== Salmo salar RS21, 40S ribosomal protein S21 ==

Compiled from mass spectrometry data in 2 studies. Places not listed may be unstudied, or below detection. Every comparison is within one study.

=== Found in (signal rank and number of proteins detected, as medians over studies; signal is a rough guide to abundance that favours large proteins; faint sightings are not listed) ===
- skin mucus [rank 140 of 860 (1 study)]
- pituitary gland [rank 1400 of 9400 (1 study)]
- telencephalon [rank 2000 of 9700 (1 study)]
- cerebellum [rank 2200 of 9300 (1 study)]
- optic tectum [rank 3000 of 9400 (1 study)]
- medulla oblongata [rank 4100 of 9100 (1 study)]